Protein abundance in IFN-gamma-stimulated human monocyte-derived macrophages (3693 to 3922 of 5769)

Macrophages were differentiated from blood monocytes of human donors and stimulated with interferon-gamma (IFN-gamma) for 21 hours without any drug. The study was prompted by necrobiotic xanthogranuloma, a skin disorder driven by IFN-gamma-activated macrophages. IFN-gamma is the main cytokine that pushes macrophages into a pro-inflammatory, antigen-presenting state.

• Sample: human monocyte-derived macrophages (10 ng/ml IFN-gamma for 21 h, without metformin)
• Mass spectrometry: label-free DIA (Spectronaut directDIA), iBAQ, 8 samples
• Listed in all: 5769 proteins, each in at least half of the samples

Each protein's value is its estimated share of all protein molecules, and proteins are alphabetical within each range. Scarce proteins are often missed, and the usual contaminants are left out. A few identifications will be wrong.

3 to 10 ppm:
• AARS2
• ACP3
• AGO1
• AKAP13
• AKAP8
• AKAP8L
• AKT2
• ALDH18A1
• AP4S1
• AP5B1
• APAF1
• APOL6
• ARHGAP27
• ARID1A
• ASF1A
• ATG4B
• ATP2B4
• ATXN3
• AVL9
• BLTP3A
• BPGM
• BPNT2
• BRD4
• BRIX1
• BTN2A1
• BZW2
• C11orf68
• C18orf32
• C1GALT1
• C3orf38
• C9orf72
• CALCOCO2
• CANT1
• CCDC51
• CDK2
• CFDP1
• CLPTM1L
• COMMD1
• COQ3
• COX11
• CSRP2
• CTDSP1
• CTNNA1
• CXorf38
• CYP51A1
• DCUN1D3
• DDX18
• DHFR
• DICER1
• DNAJC2
• DNTTIP2
• DOCK7
• DOP1B
• DRAM2
• DYSF
• EIF4G3
• ELAC2
• ELOVL7
• ERMP1
• EXOSC3
• EXOSC8
• EXOSC9
• FADD
• FAF1
• FBXW11
• FGL2
• FLVCR2
• FMR1
• FNDC3A
• FNTB
• GAB2
• GALK2
• GATC
• GCC2
• GGA2
• GNE
• GNL3
• GNPAT
• GOLM1
• GOLM2
• GPHN
• GPKOW
• GPR137B
• GPRIN3
• GTF2E2
• HAVCR2
• HAX1
• HCCS
• HDHD3
• HERC5
• HEXIM1
• HIP1
• HMBS
• HSPA14
• HTATSF1
• HYCC1
• IREB2
• IRF2BP2
• ISY1
• ITGA4
• ITSN1
• JAK1
• KDELR1
• KDM1A
• KIAA2013
• KIF1B
• LARP7
• LIMD2
• LMAN2L
• LRRC8A
• LRRC8C
• LRRK1
• LSM14A
• LUC7L3
• MAP3K20
• MARK2
• MATK
• MCM7
• MCMBP
• MEAF6
• MFN1
• MGMT
• MIA3
• MIDEAS
• MIER1
• MKNK1
• MLYCD
• MORC3
• MPZL1
• MROH1
• MRPL17
• MRPL18
• MRPL27
• MRPL32
• MRPL43
• MRPL9
• MRPS10
• MRPS16
• MRPS31
• MRPS33
• MRPS5
• MT-ND5
• MTSS1
• MYO1B
• NAA20
• NCOA7
• NDUFAF4
• NELFA
• NFYB
• NIP7
• NT5DC2
• OPLAH
• PDCD4
• PELP1
• PEX16
• POLR2A
• PPFIBP2
• PPP2R5C
• PPP2R5E
• PRAF2
• PRKAB1
• PSPH
• PTGR3
• PTPN7
• QTRT1
• RAB2B
• RAB3IL1
• RABEP1
• RABEP2
• RANBP10
• RASAL3
• RBM42
• RELL1
• REPS1
• RFT1
• RIMOC1
• RIN3
• RIOK3
• RNF13
• RUNX3
• SCYL2
• SHOC2
• SHPK
• SKIC2
• SLC25A22
• SLC4A1AP
• SLC9A9
• SPATS2L
• SPECC1
• STARD5
• STARD7
• STK11IP
• SUSD6
• SYMPK
• TBCD
• TENT2
• TERF2IP
• TGFBRAP1
• TJAP1
• TLR1
• TNFAIP3
• TPM1
• TRAPPC11
• TRAPPC13
• TRAPPC6B
• TRAPPC9
• TRIM26
• TRIP12
• TUBGCP3
• UBE2Q1
• UBE3C
• UBP1
• ULK3
• UPF3B
• USP9Y
• VAMP4
• VNN2
• VPS37A
• VPS53
• WDR12
• WDR41
• WDR45
• YME1L1
• ZC3H12D
• ZC3H15
• ZDHHC20
• ZNF185
• ZNF428
• ZNFX1
• ZNRD2